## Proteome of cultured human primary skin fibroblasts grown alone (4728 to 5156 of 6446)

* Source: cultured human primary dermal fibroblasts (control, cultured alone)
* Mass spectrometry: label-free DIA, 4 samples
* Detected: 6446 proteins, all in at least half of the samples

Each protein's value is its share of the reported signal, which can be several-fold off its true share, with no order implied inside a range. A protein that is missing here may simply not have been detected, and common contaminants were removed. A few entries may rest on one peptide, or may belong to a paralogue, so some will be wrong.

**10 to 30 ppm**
ABHD13 (Protein ABHD13); ABRACL (Costars family protein ABRACL); ABT1 (Activator of basal transcription 1); ACE (Angiotensin-converting enzyme); ACVRL1 (Activin receptor type-1-like); AKAP8 (A-kinase anchor protein 8); AKTIP (AKT-interacting protein); ALG13 (UDP-N-acetylglucosamine transferase subunit ALG13); ALG6 (Dolichyl pyrophosphate Man9GlcNAc2 alpha-1,3-glucosyltransferase); AMPH (Amphiphysin); ANGPTL2 (Angiopoietin-related protein 2); ANKRD28 (Serine/threonine-protein phosphatase 6 regulatory ankyrin repeat subunit A); AP5M1 (AP-5 complex subunit mu-1); ARAP3 (Arf-GAP with Rho-GAP domain, ANK repeat and PH domain-containing protein 3); ARFRP1 (ADP-ribosylation factor-related protein 1); ARHGAP10 (Rho GTPase-activating protein 10); ARHGEF11 (Rho guanine nucleotide exchange factor 11); ARHGEF6 (Rho guanine nucleotide exchange factor 6); ARMC6 (Armadillo repeat-containing protein 6); ARNT (Aryl hydrocarbon receptor nuclear translocator); ARRB1 (Beta-arrestin-1); ARSB (Arylsulfatase B); ATAD3B (ATPase family AAA domain-containing protein 3B); ATG13 (Autophagy-related protein 13); ATP11B (Phospholipid-transporting ATPase IF); ATP13A3 (Polyamine-transporting ATPase 13A3); ATP5F1D (ATP synthase F(1) complex subunit delta, mitochondrial); ATP5PF (ATP synthase peripheral stalk subunit F6, mitochondrial); ATP8B1 (Phospholipid-transporting ATPase IC).
B3GALT6 (Beta-1,3-galactosyltransferase 6); B3GNT2 (N-acetyllactosaminide beta-1,3-N-acetylglucosaminyltransferase 2); BCR (Breakpoint cluster region protein); BMI1 (Polycomb complex protein BMI-1); BRAP (BRCA1-associated protein); BSCL2 (Seipin); BTN2A1 (Butyrophilin subfamily 2 member A1); BTN3A2 (Butyrophilin subfamily 3 member A2); C2orf49 (Ashwin); C2orf69 (Mitochondrial protein C2orf69); C6orf120 (UPF0669 protein C6orf120); CAMLG (Guided entry of tail-anchored proteins factor CAMLG); CARNMT1 (Carnosine N-methyltransferase); CBFB (Core-binding factor subunit beta); CCDC43 (Coiled-coil domain-containing protein 43); CCDC88A (Girdin); CCDC9 (Coiled-coil domain-containing protein 9); CDC123 (Translation initiation factor eIF2 assembly protein); CDC42BPA (Serine/threonine-protein kinase MRCK alpha); CDK16 (Cyclin-dependent kinase 16); CDK9 (Cyclin-dependent kinase 9); CDKAL1 (Threonylcarbamoyladenosine tRNA methylthiotransferase); CELF2 (CUGBP Elav-like family member 2); CEP43 (Centrosomal protein 43); CEP44 (Centrosomal protein of 44 kDa); CHAF1B (Chromatin assembly factor 1 subunit B); CHD1L (Chromodomain-helicase-DNA-binding protein 1-like); CHPF2 (Chondroitin sulfate glucuronyltransferase); CISD1 (CDGSH iron-sulfur domain-containing protein 1).
CLN5 (Bis(monoacylglycero)phosphate synthase CLN5); CLPP (ATP-dependent Clp protease proteolytic subunit, mitochondrial); CNOT3 (CCR4-NOT transcription complex subunit 3); CNOT4 (CCR4-NOT transcription complex subunit 4); COG8 (Conserved oligomeric Golgi complex subunit 8); COIL (Coilin); COL13A1 (Collagen alpha-1(XIII) chain); COL4A1 (Collagen alpha-1(IV) chain); COL4A2 (Collagen alpha-2(IV) chain); COMMD1 (COMM domain-containing protein 1); CORO7 (Coronin-7); COX15 (Heme A synthase COX15); CPS1 (Carbamoyl-phosphate synthase [ammonia], mitochondrial); CREBBP (CREB-binding protein); CRLF3 (Cytokine receptor-like factor 3); CSTF2/CSTF2T (Cleavage stimulation factor subunit 2); CTU2 (Cytoplasmic tRNA 2-thiolation protein 2); CYP2U1 (Cytochrome P450 2U1); CYTH3 (Cytohesin-3); DAG1 (Dystroglycan 1); DBR1 (Lariat debranching enzyme); DCAKD (Dephospho-CoA kinase domain-containing protein); DCUN1D3 (DCN1-like protein 3); DDHD1 (Phospholipase DDHD1); DDX28 (Probable ATP-dependent RNA helicase DDX28); DENND4C (DENN domain-containing protein 4C); DGAT1 (Diacylglycerol O-acyltransferase 1); DHODH (Dihydroorotate dehydrogenase (quinone), mitochondrial); DHRS13 (Dehydrogenase/reductase SDR family member 13).
DHRSX (Polyprenol dehydrogenase); DHX58 (ATP-dependent RNA helicase DHX58); DIP2C (Disco-interacting protein 2 homolog C); DIPK1A (Divergent protein kinase domain 1A); DIPK2A (Divergent protein kinase domain 2A); DKK3 (Dickkopf-related protein 3); DLG2 (Disks large homolog 2); DLG5 (Disks large homolog 5); DNAJB14 (DnaJ homolog subfamily B member 14); DNAJC17 (DnaJ homolog subfamily C member 17); DPF2 (Zinc finger protein ubi-d4); DPH2 (2-(3-amino-3-carboxypropyl)histidine synthase subunit 2); DPP7 (Dipeptidyl peptidase 2); DTNBP1 (Dysbindin); DUSP12 (Dual specificity protein phosphatase 12); DVL2 (Segment polarity protein dishevelled homolog DVL-2); EED (Polycomb protein EED); EEF2K (Eukaryotic elongation factor 2 kinase); EFNB1 (Ephrin-B1); EMC10 (ER membrane protein complex subunit 10); ENOSF1 (Mitochondrial enolase superfamily member 1); ENSEMBL:ENSBTAP00000013050 ((Bos taurus) hypothetical protein); EP300 (Histone acetyltransferase p300); EPAS1 (Endothelial PAS domain-containing protein 1); EPB41L1 (Band 4.1-like protein 1); ERCC4 (DNA repair endonuclease XPF); ERI1 (3'-5' exoribonuclease 1); ERI3 (ERI1 exoribonuclease 3); ERMP1 (Endoplasmic reticulum metallopeptidase 1).
ESS2 (Splicing factor ESS-2 homolog); EXOC6 (Exocyst complex component 6); EXOG (Nuclease EXOG, mitochondrial); FADD (FAS-associated death domain protein); FAM83G (Protein FAM83G); FASTKD2 (FAST kinase domain-containing protein 2, mitochondrial); FASTKD5 (FAST kinase domain-containing protein 5, mitochondrial); FBXW11 (F-box/WD repeat-containing protein 11); FBXW5 (F-box/WD repeat-containing protein 5); FEZ2 (Fasciculation and elongation protein zeta-2); FGFR1 (Fibroblast growth factor receptor 1); FILIP1L (Filamin A-interacting protein 1-like); FLAD1 (FAD synthase); FLYWCH2 (FLYWCH family member 2); FPGT (Fucose-1-phosphate guanylyltransferase); GALNS (N-acetylgalactosamine-6-sulfatase); GDAP2 (Ganglioside-induced differentiation-associated protein 2); GDE1 (Glycerophosphodiester phosphodiesterase 1); GJC1 (Gap junction gamma-1 protein); GPATCH11 (G patch domain-containing protein 11); GPATCH8 (G patch domain-containing protein 8); GPR107 (Protein GPR107); GRK2 (Beta-adrenergic receptor kinase 1); GTF2A2 (Transcription initiation factor IIA subunit 2); GTF2E1 (General transcription factor IIE subunit 1); GTF2E2 (Transcription initiation factor IIE subunit beta); GTF2H1 (General transcription factor IIH subunit 1); GTF2H3 (General transcription factor IIH subunit 3); GTF3C2 (General transcription factor 3C polypeptide 2).
GTPBP10 (GTP-binding protein 10); GTPBP2 (GTP-binding protein 2); GULP1 (PTB domain-containing engulfment adapter protein 1); GUSB (Beta-glucuronidase); GXYLT1 (Glucoside xylosyltransferase 1); H3-3A (Histone H3.3); HACD4 (Very-long-chain (3R)-3-hydroxyacyl-CoA dehydratase 4); HAUS6 (HAUS augmin-like complex subunit 6); HCFC2 (Host cell factor 2); HDAC6 (Protein deacetylase HDAC6); HDGFL3 (Hepatoma-derived growth factor-related protein 3); HECW2 (E3 ubiquitin-protein ligase HECW2); HERC6 (Probable E3 ubiquitin-protein ligase HERC6); HINT2 (Adenosine 5'-monophosphoramidase HINT2); HIRA (Protein HIRA); HPCAL1 (Hippocalcin-like protein 1); HPF1 (Putative histone PARylation factor 1-like); HTRA1 (Serine protease HTRA1); HVCN1 (Voltage-gated hydrogen channel 1); IFT74 (Intraflagellar transport protein 74 homolog); IGFBP3 (Insulin-like growth factor-binding protein 3); IGSF8 (Immunoglobulin superfamily member 8); IL1B (Interleukin-1 beta); INPP5A (Inositol polyphosphate-5-phosphatase A); INTS10 (Integrator complex subunit 10); INTS9 (Integrator complex subunit 9); IQCH (IQ domain-containing protein H); ISY1 (Pre-mRNA-splicing factor ISY1 homolog); ITGA11 (Integrin alpha-11).
ITPRIPL2 (Inositol 1,4,5-trisphosphate receptor-interacting protein-like 2); IVNS1ABP (Influenza virus NS1A-binding protein); JAM3 (Junctional adhesion molecule C); JPT1 (Jupiter microtubule associated homolog 1); KANK4 (KN motif and ankyrin repeat domain-containing protein 4); KCNJ2 (Inward rectifier potassium channel 2); KCNMA1 (Calcium-activated potassium channel subunit alpha-1); KCTD9 (BTB/POZ domain-containing protein KCTD9); KIAA0930 (Uncharacterized protein KIAA0930); KIF11 (Kinesin-like protein KIF11); KIF15 (Kinesin-like protein KIF15); KLC4 (Kinesin light chain 4); KLKB1 (Plasma kallikrein); KTI12 (Protein KTI12 homolog); L1CAM (Neural cell adhesion molecule L1); LEO1 (RNA polymerase-associated protein LEO1); LIMD1 (LIM domain-containing protein 1); LIMK1 (LIM domain kinase 1); LOXL1 (Lysyl oxidase homolog 1); LRSAM1 (E3 ubiquitin-protein ligase LRSAM1); LSM14B (Protein LSM14 homolog B); LSM5 (U6 snRNA-associated Sm-like protein LSm5); LYPLAL1 (Lysophospholipase-like protein 1); MAGED1 (Melanoma-associated antigen D1); MAP3K4 (Mitogen-activated protein kinase kinase kinase 4); MAPK7 (Mitogen-activated protein kinase 7); MAPKAPK3 (MAP kinase-activated protein kinase 3); MARF1 (Meiosis regulator and mRNA stability factor 1); MCL1 (Induced myeloid leukemia cell differentiation protein Mcl-1).
MCUB (Calcium uniporter regulatory subunit MCUb, mitochondrial); MDFIC (MyoD family inhibitor domain-containing protein); MED14 (Mediator of RNA polymerase II transcription subunit 14); MED23 (Mediator of RNA polymerase II transcription subunit 23); MEN1 (Menin); METTL15 (12S rRNA N(4)-cytidine methyltransferase METTL15); MIA2 (Melanoma inhibitory activity protein 2); MIB1 (E3 ubiquitin-protein ligase MIB1); MKRN2 (E3 ubiquitin-protein ligase makorin-2); MLYCD (Malonyl-CoA decarboxylase, mitochondrial); MMAA (Methylmalonic aciduria type A protein, mitochondrial); MOB3C (MOB kinase activator 3C); MPDZ (Multiple PDZ domain protein); MPHOSPH6 (M-phase phosphoprotein 6); MPST (3-mercaptopyruvate sulfurtransferase); MRPL49 (Large ribosomal subunit protein mL49); MRPS24 (Small ribosomal subunit protein uS3m); MTPAP (Poly(A) RNA polymerase, mitochondrial); MTRR (Methionine synthase reductase); MYEF2 (Myelin expression factor 2); MYPN (Myopalladin); MYRFL (Myelin regulatory factor-like protein); NAA30 (N-alpha-acetyltransferase 30); NAB2 (NGFI-A-binding protein 2); NADSYN1 (Glutamine-dependent NAD(+) synthetase); NCOR1 (Nuclear receptor corepressor 1); NDC80 (Kinetochore protein NDC80 homolog); NDE1 (Nuclear distribution protein nudE homolog 1); NDUFS6 (NADH dehydrogenase [ubiquinone] iron-sulfur protein 6, mitochondrial).
NEDD4L (E3 ubiquitin-protein ligase NEDD4-like); NELFCD (Negative elongation factor C/D); NEMP1 (Nuclear envelope integral membrane protein 1); NFATC2IP (NFATC2-interacting protein); NFRKB (Nuclear factor related to kappa-B-binding protein); NFX1 (Transcriptional repressor NF-X1); NGDN (Neuroguidin); NGLY1 (Peptide-N(4)-(N-acetyl-beta-glucosaminyl)asparagine amidase); NID1 (Nidogen-1); NLE1 (Notchless protein homolog 1); NME2P1 (Putative nucleoside diphosphate kinase); NME4 (Nucleoside diphosphate kinase, mitochondrial); NOTCH2 (Neurogenic locus notch homolog protein 2); NPR2 (Atrial natriuretic peptide receptor 2); NR2C2 (Nuclear receptor subfamily 2 group C member 2); NSMCE4A (Non-structural maintenance of chromosomes element 4 homolog A); NSUN5 (28S rRNA (cytosine-C(5))-methyltransferase); NTAN1 (Protein N-terminal asparagine amidohydrolase); NUCB2 (Nucleobindin-2); OLFML3 (Olfactomedin-like protein 3); OPLAH (5-oxoprolinase); OTUD4 (OTU domain-containing protein 4); OXSM (3-oxoacyl-[acyl-carrier-protein] synthase, mitochondrial); PARG (Poly(ADP-ribose) glycohydrolase); PARS2 (Probable proline--tRNA ligase, mitochondrial); PCDHGB5 (Protocadherin gamma-B5); PDHX (Pyruvate dehydrogenase protein X component, mitochondrial); PEX16 (Peroxisomal membrane protein PEX16); PHAF1 (Phagosome assembly factor 1).
PHKB (Phosphorylase b kinase regulatory subunit beta); PIN4 (Peptidyl-prolyl cis-trans isomerase NIMA-interacting 4); PLAUR (Urokinase plasminogen activator surface receptor); PLEKHF1 (Pleckstrin homology domain-containing family F member 1); PLIN2 (Perilipin-2); PLP2 (Proteolipid protein 2); PLXNA1 (Plexin-A1); PLXNC1 (Plexin-C1); PNPO (Pyridoxine-5'-phosphate oxidase); POM121C (Nuclear envelope pore membrane protein POM 121C); PPHLN1 (Periphilin-1); PPOX (Protoporphyrinogen oxidase); PPP2R1B (Serine/threonine-protein phosphatase 2A 65 kDa regulatory subunit A beta isoform); PPP3CC (Serine/threonine-protein phosphatase 2B catalytic subunit gamma isoform); PRC1 (Protein regulator of cytokinesis 1); PREPL (Prolyl endopeptidase-like); PREX1 (Phosphatidylinositol 3,4,5-trisphosphate-dependent Rac exchanger 1 protein); PRIM2 (DNA primase large subunit); PRKAB2 (5'-AMP-activated protein kinase subunit beta-2); PRKCI (Protein kinase C iota type); PRKRIP1 (PRKR-interacting protein 1); PRXL2B (Prostamide/prostaglandin F synthase); PTEN (Phosphatidylinositol 3,4,5-trisphosphate 3-phosphatase and dual-specificity protein phosphatase PTEN); PTPRM (Receptor-type tyrosine-protein phosphatase mu); PTS (6-pyruvoyl tetrahydrobiopterin synthase); PUS7 (Pseudouridylate synthase 7 homolog); PXMP4 (Peroxisomal membrane protein 4); RAB30 (Ras-related protein Rab-30); RAB3IL1 (Guanine nucleotide exchange factor for Rab-3A).
RAB4B (Ras-related protein Rab-4B); RANBP10 (Ran-binding protein 10); RAPGEF2 (Rap guanine nucleotide exchange factor 2); RBM19 (Probable RNA-binding protein 19); RBM27 (RNA-binding protein 27); RBM6 (RNA-binding protein 6); RDH13 (Retinol dehydrogenase 13); RELB (Transcription factor RelB); RHBDD1 (Rhomboid-related protein 4); RIOK1 (Serine/threonine-protein kinase RIO1); RIT1 (GTP-binding protein Rit1); RMDN2 (Regulator of microtubule dynamics protein 2); RNF121 (E3 ubiquitin ligase RNF121); RNF25 (E3 ubiquitin-protein ligase RNF25); ROBO1 (Roundabout homolog 1); ROR2 (Tyrosine-protein kinase transmembrane receptor ROR2); RPP14 (Ribonuclease P protein subunit p14); RPP25L (Ribonuclease P protein subunit p25-like protein); RPRD2 (Regulation of nuclear pre-mRNA domain-containing protein 2); RRP7A (Ribosomal RNA-processing protein 7 homolog A); RTN4IP1 (NAD(P)H oxidoreductase RTN4IP1, mitochondrial); S100A8 (Protein S100-A8); SAMD1 (Sterile alpha motif domain-containing protein 1); SAMD4B (Protein Smaug homolog 2); SAV1 (Protein salvador homolog 1); SCD5 (Stearoyl-CoA desaturase 5); SCRIB (Protein scribble homolog); SEC22A (Vesicle-trafficking protein SEC22a); SERPINE1 (Plasminogen activator inhibitor 1).
SETD2 (Histone-lysine N-methyltransferase SETD2); SF3B4 (Splicing factor 3B subunit 4); SGCB (Beta-sarcoglycan); SGSH (N-sulphoglucosamine sulphohydrolase); SGTA (Small glutamine-rich tetratricopeptide repeat-containing protein alpha); SH3BP1 (SH3 domain-binding protein 1); SH3D19 (SH3 domain-containing protein 19); SHB (SH2 domain-containing adapter protein B); SHCBP1 (SHC SH2 domain-binding protein 1); SHPK (Sedoheptulokinase); SIK3 (Serine/threonine-protein kinase SIK3); SIPA1 (Signal-induced proliferation-associated protein 1); SIRT5 (NAD-dependent protein deacylase sirtuin-5, mitochondrial); SIRT6 (NAD-dependent protein deacylase sirtuin-6); SLC16A2 (Monocarboxylate transporter 8); SLC25A17 (Peroxisomal membrane protein PMP34); SLC25A40 (Mitochondrial glutathione transporter SLC25A40); SLC26A2 (Sulfate transporter); SLC26A4 (Pendrin); SLC27A3 (Long-chain fatty acid transport protein 3); SLC2A13 (Proton myo-inositol cotransporter); SLU7 (Pre-mRNA-splicing factor SLU7); SLX9 (Ribosome biogenesis protein SLX9 homolog); SMG5 (Nonsense-mediated mRNA decay factor SMG5); SNX19 (Sorting nexin-19); SNX21 (Sorting nexin-21); SNX24 (Sorting nexin-24); SNX33 (Sorting nexin-33); SOWAHC (Ankyrin repeat domain-containing protein SOWAHC).
SPAG7 (Sperm-associated antigen 7); SPATS2 (Spermatogenesis-associated serine-rich protein 2); SPC25 (Kinetochore protein Spc25); SPOUT1 (28S rRNA (uridine-N(3))-methyltransferase); STARD7 (StAR-related lipid transfer protein 7, mitochondrial); STAT5B (Signal transducer and activator of transcription 5B); STX16 (Syntaxin-16); STX2 (Syntaxin-2); STXBP2 (Syntaxin-binding protein 2); SUSD5 (Sushi domain-containing protein 5); SVEP1 (Sushi, von Willebrand factor type A, EGF and pentraxin domain-containing protein 1); TACC1 (Transforming acidic coiled-coil-containing protein 1); TAF12 (Transcription initiation factor TFIID subunit 12); TBC1D22A (TBC1 domain family member 22A); TECPR2 (Tectonin beta-propeller repeat-containing protein 2); TERF2IP (Telomeric repeat-binding factor 2-interacting protein 1); TFE3 (Transcription factor E3); TGFBRAP1 (Transforming growth factor-beta receptor-associated protein 1); THOC5 (THO complex subunit 5); THOC7 (THO complex subunit 7); TIMM29 (Mitochondrial import inner membrane translocase subunit Tim29); TIMM8A (Mitochondrial import inner membrane translocase subunit Tim8 A); TLE3 (Transducin-like enhancer protein 3); TMCO3 (Transmembrane and coiled-coil domain-containing protein 3); TMCO4 (Transmembrane and coiled-coil domain-containing protein 4); TMEM131 (Transmembrane protein 131); TMEM209 (Transmembrane protein 209); TMEM258 (Dolichyl-diphosphooligosaccharide--protein glycosyltransferase subunit TMEM258); TMEM9B (Transmembrane protein 9B).
TOP3B (DNA topoisomerase 3-beta-1); TP53BP2 (Apoptosis-stimulating of p53 protein 2); TPCN1 (Two pore channel protein 1); TPSB2 (Tryptase beta-2); TPST2 (Protein-tyrosine sulfotransferase 2); TRAPPC10 (Trafficking protein particle complex subunit 10); TRAPPC6B (Trafficking protein particle complex subunit 6B); TREMBL:Q3T052Q5EA67 ((Bos taurus) Inter-alpha (Globulin) inhibitor H4); TRIM38 (E3 ubiquitin-protein ligase TRIM38); TRIM4 (E3 ubiquitin-protein ligase TRIM4); TRRAP (Transformation/transcription domain-associated protein); TSPAN13 (Tetraspanin-13); TSPAN6 (Tetraspanin-6); TULP3 (Tubby-related protein 3); TUT7 (Terminal uridylyltransferase 7); TWSG1 (Twisted gastrulation protein homolog 1); TXNRD2 (Thioredoxin reductase 2, mitochondrial); UBE2T (Ubiquitin-conjugating enzyme E2 T); UHRF1 (E3 ubiquitin-protein ligase UHRF1); UNC119 (Protein unc-119 homolog A); UNC5B (Netrin receptor UNC5B); URGCP (Up-regulator of cell proliferation); USP32 (Ubiquitin carboxyl-terminal hydrolase 32); UTP3 (Something about silencing protein 10); VAMP4 (Vesicle-associated membrane protein 4); VMA12 (Vacuolar ATPase assembly protein VMA12); VPS28 (Vacuolar protein sorting-associated protein 28 homolog); VPS52 (Vacuolar protein sorting-associated protein 52 homolog); VSIR (V-type immunoglobulin domain-containing suppressor of T-cell activation).
VWA8 (von Willebrand factor A domain-containing protein 8); WARS2 (Tryptophan--tRNA ligase, mitochondrial); WDFY3 (WD repeat and FYVE domain-containing protein 3); WDR35 (WD repeat-containing protein 35); WDR36 (WD repeat-containing protein 36); WDR7 (WD repeat-containing protein 7); WDR74 (WD repeat-containing protein 74); WIPF2 (WAS/WASL-interacting protein family member 2); WNT5B (Protein Wnt-5b); WRNIP1 (ATPase WRNIP1); WTAP (Pre-mRNA-splicing regulator WTAP); YAP1 (Transcriptional coactivator YAP1); YTHDF1 (YTH domain-containing family protein 1); ZBED6 (Zinc finger BED domain-containing protein 6); ZCCHC8 (Zinc finger CCHC domain-containing protein 8); ZFYVE26 (Zinc finger FYVE domain-containing protein 26); ZGPAT (Zinc finger CCCH-type with G patch domain-containing protein); ZHX3 (Zinc fingers and homeoboxes protein 3); ZNF22 (Zinc finger protein 22); ZNF24 (Zinc finger protein 24); ZNF384 (Zinc finger protein 384); ZPR1 (Zinc finger protein ZPR1); ZWILCH (Protein zwilch homolog).